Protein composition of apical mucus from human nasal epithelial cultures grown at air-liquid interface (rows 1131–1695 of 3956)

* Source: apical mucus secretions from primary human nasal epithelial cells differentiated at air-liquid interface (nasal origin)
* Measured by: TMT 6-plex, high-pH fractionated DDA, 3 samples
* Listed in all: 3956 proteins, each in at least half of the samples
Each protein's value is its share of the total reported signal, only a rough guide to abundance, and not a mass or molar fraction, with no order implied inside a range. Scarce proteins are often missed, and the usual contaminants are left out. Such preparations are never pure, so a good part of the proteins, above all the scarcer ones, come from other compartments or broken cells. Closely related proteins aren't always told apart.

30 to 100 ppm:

| symbol | usual location |
| --- | --- |
| A4GALT | Golgi |
| ABCD3 | peroxisome |
| ABHD14B | cytoplasm and nucleus |
| ABI1 | cytoplasm and nucleus |
| ABR | cell projection and dendritic spine |
| ACADM | mitochondrion |
| ACAT2 | cytoplasm and cytosol |
| ACBD3 | Golgi and mitochondrion |
| ACE2 | secreted and cell membrane |
| ACP1 | cytoplasm |
| ACP2 | lysosome |
| ADD1 | cytoplasm and cytoskeleton |
| ADH7 | cytoplasm |
| ADPRS | nucleus and cytoplasm |
| ADSS2 | cytoplasm and mitochondrion |
| AFG3L2 | mitochondrion |
| AGO1 | cytoplasm and p-body |
| AGR3 | endoplasmic reticulum |
| AIFM1 | mitochondrion and cytoplasm |
| AIMP1 | nucleus and cytoplasm |
| AK2 | mitochondrion |
| AKAP12 | cytoplasm and cell cortex |
| AKR7A2 | mitochondrion and Golgi |
| ALDH16A1 |  |
| ALDH1L1 | cytoplasm and cytosol |
| ALDH7A1 | cytoplasm and cytosol |
| ANKFY1 | cytoplasm and endosome membrane |
| ANO6 | cell membrane |
| ANP32A | nucleus and cytoplasm |
| ANP32B | nucleus and cytoplasm |
| ANXA6 | cytoplasm and melanosome |
| AP1G1 | Golgi and cytoplasmic vesicle |
| AP1G2 | Golgi and cytoplasmic vesicle membrane |
| AP1M2 | Golgi and cytoplasmic vesicle |
| APEX1 | nucleus and nucleolus |
| API5 | nucleus and cytoplasm |
| AQP5 | apical cell membrane and cell membrane |
| ARFGEF1 | cytoplasm and perinuclear region |
| ARFGEF2 | cytoplasm and membrane |
| ARHGAP27 | cytoplasm and membrane |
| ARL8A | late endosome membrane and lysosome |
| ARMT1 |  |
| ASL |  |
| ASPH | endoplasmic reticulum and sarcoplasmic reticulum membrane |
| ATAD3A | mitochondrion |
| ATL3 | endoplasmic reticulum |
| ATP13A3 | recycling endosome membrane and early endosome membrane |
| ATP5IF1 | mitochondrion |
| ATP5PO | mitochondrion |
| ATP6V0C | cytoplasmic vesicle and clathrin-coated vesicle membrane |
| ATP6V1B2 | apical cell membrane and melanosome |
| ATP6V1C1 | cytoplasmic vesicle and secretory vesicle |
| B3GNT2 | Golgi |
| BDH2 | cytoplasm |
| BLMH | cytoplasm and cytoplasmic granule |
| BOLA2 | cytoplasm and nucleus |
| BTD | secreted and extracellular space |
| BTF3 | cytoplasm and nucleus |
| BUB3 | nucleus and chromosome |
| C1S | secreted and cell surface |
| CADM4 | membrane |
| CAMK2D | cell membrane and sarcolemma |
| CAMK2G | sarcoplasmic reticulum membrane |
| CAP2 | cell membrane |
| CAPRIN1 | cytoplasm and cytoplasmic ribonucleoprotein granule |
| CARHSP1 | cytoplasm and p-body |
| CARMIL1 | cytoplasm and cytoskeleton |
| CASK | nucleus and cytoplasm |
| CAT | peroxisome |
| CAV1 | Golgi and cell membrane |
| CBX3 | nucleus |
| CCAR2 | nucleus and cytoplasm |
| CCDC6 | cytoplasm and cytoskeleton |
| CCN1 | secreted |
| CCN2 | secreted and extracellular space |
| CD151 | cell membrane |
| CD2AP | cytoplasm and cytoskeleton |
| CD36 | cell membrane and membrane raft |
| CD44 | cell membrane and cell projection |
| CD46 | cytoplasmic vesicle and secretory vesicle |
| CD82 | cell membrane and cytoplasmic vesicle |
| CDC42BPA | cytoplasm and cell projection |
| CGN | cell junction and tight junction |
| CHMP1A | cytoplasm and endosome membrane |
| CHMP5 | cytoplasm and cytosol |
| CHP1 | nucleus and cytoplasm |
| CHST4 | Golgi |
| CHST6 |  |
| CIAPIN1 | cytoplasm and nucleus |
| CLCA4 | cell membrane and apical cell membrane |
| CLDN4 | cell junction and tight junction |
| CLIC5 | cytoplasm and cytoskeleton |
| CLSTN3 | postsynaptic cell membrane and endoplasmic reticulum |
| CLTA | cytoplasmic vesicle membrane and membrane |
| CLUH | cytoplasm and cytoplasmic granule |
| CMAS | nucleus |
| CMBL | cytoplasm and cytosol |
| COL17A1 | cell junction and hemidesmosome |
| COMP | secreted and extracellular space |
| COPG2 | cytoplasm and cytosol |
| CORO2A |  |
| COTL1 | cytoplasm and cytoskeleton |
| COX4I1 | mitochondrion |
| CRIP2 |  |
| CRNN | cytoplasm |
| CRYL1 | cytoplasm |
| CRYZ | cytoplasm |
| CSDE1 | cytoplasm and stress granule |
| CSNK1G1 | cytoplasm |
| CSNK1G3 | cytoplasm |
| CTBP2 | nucleus and synapse |
| CTSO | lysosome |
| CUL1 |  |
| CUL2 | nucleus |
| CUL3 | nucleus and Golgi |
| CUL5 | nucleus |
| CYB5R1 | membrane |
| CYB5R3 | endoplasmic reticulum and mitochondrion |
| DBN1 | cytoplasm and cell projection |
| DCBLD2 | membrane |
| DCTN2 | cytoplasm and cytoskeleton |
| DCXR | membrane |
| DDX5 | nucleus and nucleolus |
| DECR1 | mitochondrion |
| DHRS9 | microsome membrane and endoplasmic reticulum |
| DHX15 | nucleus and nucleolus |
| DIP2A | cell membrane and mitochondrion |
| DLG1 | cell membrane and basolateral cell membrane |
| DNAJA1 | membrane and cytoplasm |
| DNAJA2 | membrane |
| DNAJC7 | cytoplasm and nucleus |
| DNAJC8 | nucleus |
| DNM1L | cytoplasm and cytosol |
| DOCK1 | cytoplasm and membrane |
| DOCK5 | cytoplasm and cell membrane |
| DSC2 | cell membrane and cell junction |
| DUOX1 | apical cell membrane |
| DUSP3 | nucleus and cytoplasm |
| DYNC1I2 | cytoplasm and cytoskeleton |
| DYNC1LI2 | cytoplasm and cytoskeleton |
| ECPAS | endoplasmic reticulum and endosome |
| EDIL3 | secreted |
| EFR3A | cell membrane and cytoplasm |
| EGF | membrane |
| EIF1AY | cytoplasm |
| EIF2S3 | cytoplasm and cytosol |
| EIF3D | cytoplasm |
| EIF3E | cytoplasm and nucleus |
| EIF3H | cytoplasm |
| EIF4H | cytoplasm and perinuclear region |
| EIF5B | cytoplasm |
| ELAVL1 | cytoplasm and nucleus |
| ELOC | nucleus |
| EML2 | cytoplasm and cytoskeleton |
| EML4 | cytoplasm and cytoskeleton |
| EPB41L1 | cytoplasm and cytoskeleton |
| EPDR1 | lysosome and secreted |
| EPHA2 | cell membrane and cell projection |
| EPHB2 | cell membrane and cell projection |
| ERLIN2 | endoplasmic reticulum |
| ERP44 | endoplasmic reticulum |
| ETF1 | cytoplasm |
| FAM114A1 | cytoplasm |
| FBLN2 | secreted and extracellular space |
| FBP1 |  |
| FDXR | mitochondrion |
| FHL2 | cytoplasm and nucleus |
| FKBP5 | cytoplasm and nucleus |
| FLII | nucleus and cytoplasm |
| FNBP1L | cytoplasm and cytoskeleton |
| FRAS1 | cell membrane |
| GALNT10 | Golgi |
| GALNT12 | Golgi |
| GALNT6 | Golgi |
| GATD3B |  |
| GBP6 | cytoplasmic vesicle |
| GCLM |  |
| GCNT1 | Golgi |
| GDF15 | secreted |
| GLIPR2 | Golgi |
| GLRX3 | cytoplasm and cytosol |
| GMPPA | cytoplasm |
| GNG12 | cell membrane |
| GNPDA1 | cytoplasm |
| GPC4 | cell membrane and secreted |
| GPD2 | mitochondrion |
| GPRC5B | cell membrane and cytoplasmic vesicle membrane |
| GPX1 | cytoplasm and mitochondrion |
| GPX3 | secreted |
| GRHPR |  |
| GSTK1 | peroxisome |
| HADH | mitochondrion |
| HAGH | mitochondrion and cytoplasm |
| HDGFL2 | nucleus and cytoplasm |
| HEBP1 | cytoplasm |
| HIBCH | mitochondrion |
| HLA-B | cell membrane and endoplasmic reticulum |
| HLA-DRA | cell membrane and endoplasmic reticulum |
| HLA-DRB1 | cell membrane and endoplasmic reticulum |
| HMGB3 | nucleus and chromosome |
| HNRNPA0 | nucleus |
| HNRNPDL | nucleus and cytoplasm |
| HNRNPH3 | nucleus |
| HNRNPUL1 | nucleus |
| HOMER2 | cytoplasm and cell membrane |
| HOMER3 | cytoplasm and postsynaptic density |
| HP1BP3 | nucleus and chromosome |
| HS3ST1 | Golgi |
| HSD17B12 | endoplasmic reticulum |
| HSPA13 | microsome and endoplasmic reticulum |
| HSPA4L | cytoplasm and nucleus |
| HTATIP2 | cytoplasm |
| HTRA1 | cell membrane and secreted |
| IARS2 | mitochondrion |
| IFI30 | secreted and lysosome |
| IFNAR1 | cell membrane and late endosome |
| IGF2BP2 | nucleus and cytoplasm |
| IGF2BP3 | nucleus and cytoplasm |
| IGFBP4 | secreted |
| ILK | cell junction and focal adhesion |
| IMPA1 | cytoplasm |
| IMUP | nucleus |
| IPO7 | cytoplasm and nucleus |
| IPO9 | cytoplasm and nucleus |
| ITFG1 | secreted and membrane |
| ITGA2 | membrane |
| ITGA3 | cell membrane and cell projection |
| ITGB4 | cell membrane and cell junction |
| KLC1 | cell projection and growth cone |
| KYAT3 |  |
| LACTB2 | mitochondrion |
| LGMN | lysosome |
| LMAN2 | endoplasmic reticulum and Golgi |
| LONP1 | mitochondrion |
| LRBA | cell membrane and endoplasmic reticulum |
| LRRFIP1 | nucleus and cytoplasm |
| LTBP2 | secreted and extracellular space |
| LUC7L |  |
| LUC7L2 | nucleus and nucleoplasm |
| LXN | cytoplasm |
| LYPLA1 | cytoplasm and cell membrane |
| MACC1 | cytoplasm and nucleus |
| MAN1B1 | endoplasmic reticulum |
| MANF | secreted and endoplasmic reticulum |
| MAOA | mitochondrion |
| MAP3K4 | cytoplasm and perinuclear region |
| MAPK3 | cytoplasm and nucleus |
| MARCKS | cell membrane and cytoplasm |
| MARVELD3 | membrane and cell junction |
| MATR3 | nucleus |
| MGAT2 | Golgi |
| MGAT5 | Golgi and secreted |
| MISP | cell junction and focal adhesion |
| MLEC | endoplasmic reticulum |
| MMP1 | secreted and extracellular space |
| MMP15 | membrane |
| MOB1B | cytoplasm and nucleus |
| MOGS | endoplasmic reticulum |
| MPDZ | cell membrane and apical cell membrane |
| MRTFB | nucleus |
| MTHFD1 | cytoplasm |
| MTPN | cytoplasm and nucleus |
| MYDGF | secreted and endoplasmic reticulum |
| MYO1E | cytoplasm and cytoskeleton |
| NACA | cytoplasm and nucleus |
| NAPA | cell membrane |
| NBL1 | secreted |
| NCCRP1 | cytoplasm |
| NDRG1 | cytoplasm and cytosol |
| NDRG2 | cytoplasm and perinuclear region |
| NDUFS1 | mitochondrion |
| NECTIN1 | cell membrane and cell junction |
| NECTIN2 | cell membrane |
| NECTIN4 | cell membrane and cell junction |
| NEDD4L | cytoplasm and Golgi |
| NID1 | secreted and extracellular space |
| NIT1 | mitochondrion and cytoplasm |
| NIT2 | cytoplasm |
| NNT | mitochondrion |
| NOLC1 | nucleus and nucleolus |
| NOP56 | nucleus and nucleolus |
| NPC1 | late endosome membrane and lysosome |
| NPTX2 | secreted |
| NT5DC1 |  |
| NTN1 | secreted and cytoplasm |
| NUDT9 | mitochondrion |
| NUMA1 | nucleus and nucleoplasm |
| OGDH | mitochondrion and nucleus |
| OPTN | cytoplasm and perinuclear region |
| OSBP | cytoplasm and cytosol |
| OXSR1 | cytoplasm |
| PAFAH1B3 | cytoplasm |
| PAICS |  |
| PAK1 | cytoplasm and cell junction |
| PAK4 | cytoplasm |
| PALLD | cytoplasm and cytoskeleton |
| PALM | cell membrane and cell projection |
| PAPSS1 |  |
| PARP4 | cytoplasm and nucleus |
| PARVA | cell junction and focal adhesion |
| PCCA | mitochondrion |
| PCK2 | mitochondrion |
| PCMT1 | cytoplasm and cytosol |
| PCNA | nucleus |
| PCYOX1 | lysosome |
| PDAP1 |  |
| PDCD6 | endoplasmic reticulum and cytoplasmic vesicle |
| PEPD |  |
| PFKM | cytoplasm |
| PGLS | cytoplasm |
| PHGDH |  |
| PITRM1 | mitochondrion |
| PKN2 | cytoplasm and nucleus |
| PKP3 | nucleus and cell junction |
| PLAA | nucleus and cytoplasm |
| PLAT | secreted and extracellular space |
| PLCB4 | cell membrane |
| PLCD1 |  |
| PLD1 | cytoplasm and perinuclear region |
| PLEKHS1 |  |
| PLSCR1 | cell membrane and nucleus |
| POLR1A | nucleus and nucleolus |
| POR | endoplasmic reticulum |
| PPA2 | mitochondrion |
| PPCS |  |
| PPIF | mitochondrion |
| PPM1B | cytoplasm and cytosol |
| PPP1CC | cytoplasm and nucleus |
| PPP1R12A | cytoplasm and cytoskeleton |
| PPP2R2A |  |
| PPP3CA | cytoplasm and cell membrane |
| PPP5C | nucleus and cytoplasm |
| PPT1 | lysosome and secreted |
| PRCP | lysosome |
| PRKAA1 | cytoplasm and nucleus |
| PRKAG1 |  |
| PROS1 | secreted |
| PROSER2 |  |
| PRPF8 | nucleus |
| PRRC1 | Golgi and cytoplasm |
| PSAT1 |  |
| PSMA5 | cytoplasm and nucleus |
| PSMB2 | cytoplasm and nucleus |
| PSMB4 | cytoplasm and nucleus |
| PSMB6 | cytoplasm and nucleus |
| PSMB7 | cytoplasm and nucleus |
| PSMC4 | cytoplasm and nucleus |
| PSMD7 |  |
| PSMD8 |  |
| PTGES3 | cytoplasm |
| PTHLH | secreted and cytoplasm |
| PTK7 | membrane and cell junction |
| PTPN23 | nucleus and cytoplasm |
| PTPN6 | cytoplasm and nucleus |
| PURA | nucleus |
| PVR | cell membrane and secreted |
| QDPR |  |
| RAB27A | membrane and melanosome |
| RANBP1 |  |
| RAP1GDS1 | cytoplasm and cytosol |
| RAP2A | midbody and cell projection |
| RAP2B | recycling endosome membrane |
| RBBP4 | nucleus and chromosome |
| RBBP7 | nucleus |
| RBP1 | cytoplasm and lipid droplet |
| RCC2 | nucleus and nucleolus |
| RHEB | endomembrane system and lysosome |
| RHOG | cell membrane |
| RNF213 | cytoplasm and cytosol |
| ROBO1 | cell membrane and cell projection |
| RPL14 | cytoplasm |
| RPL18 | cytoplasm and cytosol |
| RPL19 | cytoplasm |
| RPL22 | cytoplasm |
| RPL23 | cytoplasm |
| RPL24 | cytoplasm |
| RPL26 | cytoplasm |
| RPL30 | cytoplasm |
| RPL31 | cytoplasm |
| RPL34 | cytoplasm and cytosol |
| RPL35 | cytoplasm |
| RPL9 | cytoplasm |
| RPLP2 |  |
| RPS10 | cytoplasm and nucleus |
| RPS14 | cytoplasm and nucleus |
| RPS19 | cytoplasm and nucleus |
| RPS23 | cytoplasm and cytosol |
| RPS6KA1 | nucleus and cytoplasm |
| RPS6KA3 | nucleus and cytoplasm |
| RPSA | cell membrane and cytoplasm |
| RSU1 |  |
| RTCA | nucleus and nucleoplasm |
| RUVBL1 | nucleus and nucleoplasm |
| S100A13 | cytoplasm and secreted |
| SAE1 | nucleus |
| SCARB1 | cell membrane and membrane |
| SCRN1 | cytoplasm |
| SDCBP2 | cytoplasm and nucleus |
| SDHA | mitochondrion |
| SEC23A | cytoplasmic vesicle and copii-coated vesicle membrane |
| SEC24C | cytoplasmic vesicle and copii-coated vesicle membrane |
| SEMA3A | secreted |
| SEMA3C | secreted |
| SEPTIN2 | cytoplasm and cytoskeleton |
| SEPTIN9 | cytoplasm and cytoskeleton |
| SEZ6L2 | cell membrane and endoplasmic reticulum |
| SGSH | lysosome |
| SH2D4A | cytoplasm |
| SH3GL1 | cytoplasm and early endosome membrane |
| SH3PXD2B | cytoplasm and cell projection |
| SHMT2 | mitochondrion and cytoplasm |
| SIRPB1 | cell membrane |
| SLC25A13 | mitochondrion |
| SLC9A1 | cell membrane and basolateral cell membrane |
| SMPDL3A | secreted |
| SMS |  |
| SNRNP200 | nucleus |
| SNRNP70 | nucleus and nucleoplasm |
| SNRPA | nucleus |
| SNRPB2 | nucleus |
| SNX12 | membrane |
| SNX33 | cytoplasm and cytosol |
| SNX9 | cytoplasmic vesicle membrane and cell membrane |
| SPAG9 | cytoplasm and perinuclear region |
| SPECC1 | nucleus and membrane |
| SRP14 | cytoplasm |
| SRP68 | cytoplasm and nucleus |
| SRP72 | cytoplasm and endoplasmic reticulum |
| SRPX2 | secreted and cytoplasm |
| SRSF2 | nucleus and nucleoplasm |
| SRSF3 | nucleus and cytoplasm |
| SRSF4 | nucleus |
| SRSF6 | nucleus |
| SSBP1 | mitochondrion |
| STAMBP | nucleus and membrane |
| STARD10 | cell projection and cilium |
| STAT3 | cytoplasm and nucleus |
| STC2 | secreted |
| STK39 | cytoplasm and nucleus |
| STT3A | endoplasmic reticulum |
| STYK1 | membrane |
| SUCLA2 | mitochondrion |
| SUCLG2 | mitochondrion |
| SULT1A1 | cytoplasm |
| SULT2B1 | cytoplasm and cytosol |
| SYNE2 | nucleus and sarcoplasmic reticulum membrane |
| SYTL1 | cell membrane |
| SYTL2 | cytoplasm and cell membrane |
| SYTL5 | membrane |
| TBC1D10B | cytoplasm and cell membrane |
| TBCB | cytoplasm and cytoskeleton |
| TC2N | nucleus |
| TECR | endoplasmic reticulum |
| TENM4 | cell membrane and cell projection |
| TFG | endoplasmic reticulum |
| TFRC | cell membrane and melanosome |
| THOP1 | cytoplasm |
| THRAP3 | nucleus and nucleoplasm |
| THUMPD1 |  |
| TJP3 | cell membrane and cell junction |
| TKFC |  |
| TLL1 | secreted |
| TMBIM1 | membrane and lysosome |
| TMED2 | cytoplasmic vesicle membrane and cytoplasmic vesicle |
| TMPRSS11B | cell membrane |
| TMPRSS13 | cell membrane and secreted |
| TMSB10 | cytoplasm and cytoskeleton |
| TOLLIP | cytoplasm and endosome |
| TOM1 | cytoplasm and endosome membrane |
| TOMM70 | mitochondrion |
| TOP1 | nucleus and nucleolus |
| TPP2 | cytoplasm and nucleus |
| TPR | nucleus and nuclear pore complex |
| TRIM16 | cytoplasm |
| TSPAN3 | membrane |
| TST | mitochondrion |
| TTYH3 | cell membrane |
| TWF2 | cytoplasm and cytoskeleton |
| TXNDC5 | endoplasmic reticulum |
| TYMP |  |
| UAP1 | cytoplasm and cytosol |
| UBE2D3 | cell membrane and endosome membrane |
| UCHL3 | cytoplasm |
| UFL1 | endoplasmic reticulum and cytoplasm |
| ULBP2 | cell membrane and endoplasmic reticulum |
| UNC45A | cytoplasm and perinuclear region |
| UPF1 | cytoplasm and p-body |
| UPK1B | membrane |
| UQCRC1 | mitochondrion |
| USP6NL | Golgi and cytoplasmic vesicle |
| USP9X | cytoplasm and cytosol |
| VASP | cytoplasm and cytoskeleton |
| VDAC3 | mitochondrion and membrane |
| VNN2 | cell membrane |
| VPS37B | late endosome membrane |
| VWA7 | secreted |
| WASL | cytoplasm and cytoskeleton |
| XPO7 | cytoplasm and nucleus |
| YKT6 | cytoplasm and cytosol |
| YLPM1 | nucleus |
| ZC3HAV1 | cytoplasm and nucleus |
| ZYX | cytoplasm and cytoskeleton |

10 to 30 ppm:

| gene name | usual location |
| --- | --- |
| ACAA2 | mitochondrion |
| ACOT7 | cytoplasm and cytosol |
| ACY1 | cytoplasm |
| ATP6V1B1 | apical cell membrane and basolateral cell membrane |
| BABAM1 | cytoplasm and nucleus |
| BAG3 | nucleus and cytoplasm |
| BCLAF1 | cytoplasm and nucleus |
| CACHD1 | membrane |
| CAPN7 | nucleus |
| CASP1 | cytoplasm and cell membrane |
| CHCHD3 | mitochondrion and cytoplasm |
| CNNM3 | cell membrane |
| CPQ | endoplasmic reticulum and Golgi |
| DCBLD1 | membrane |
| DCTN5 | cytoplasm and cytoskeleton |
| DNPEP | cytoplasm |
| EGFR | cell membrane and endoplasmic reticulum |
| EIF2S2 | cytoplasm and cytosol |
| ERAP2 | endoplasmic reticulum |
| ERLIN1 | endoplasmic reticulum |
| FAM120A | cytoplasm and cell membrane |
| FARSB | cytoplasm |
| FUS | nucleus |
| GYG1 | cytoplasm and nucleus |
| IDS | lysosome |
| IPO5 | cytoplasm and nucleus |
| LIPH | secreted and cell membrane |
| MAL2 | cell membrane and apical cell membrane |
| MAPRE1 | cytoplasm and cytoskeleton |
| MESD | endoplasmic reticulum |
| NAE1 | cell membrane |
| NAPRT | cytoplasm and cytosol |
| NEO1 | cell membrane |
| NHSL3 |  |
| NRDC | mitochondrion and cell projection |
| PGGT1B |  |
| PLA2G15 | lysosome and secreted |
| PPM1G | cytoplasm and membrane |
| PTBP3 |  |
| PTP4A2 | cell membrane and early endosome |
| PTTG1IP | membrane and cytoplasm |
| PURB | nucleus |
| RAB11FIP1 | recycling endosome and cytoplasmic vesicle |
| RDH11 | endoplasmic reticulum |
| RIPOR1 | cytoplasm and Golgi |
| RPL29 | cytoplasm |
| SAMHD1 | nucleus and chromosome |
| SEC23B | cytoplasmic vesicle and copii-coated vesicle membrane |
| SEC23IP | cytoplasmic vesicle and copii-coated vesicle membrane |
| SERPINA3-7 |  |
| SLC5A5 | cell membrane and cytoplasm |
| SRSF7 | nucleus and cytoplasm |
| STT3B | endoplasmic reticulum |
| SYT7 | cell membrane and presynaptic cell membrane |
| TAF15 | nucleus and cytoplasm |
| TCOF1 | nucleus and nucleolus |
| TMED4 | endoplasmic reticulum |
| TMED7 | endoplasmic reticulum and Golgi |
| U2AF2 | nucleus |
| UBA7 | cytoplasm and nucleus |
| UBE2I | nucleus and cytoplasm |
| UBTD1 |  |
| VAPB | endoplasmic reticulum |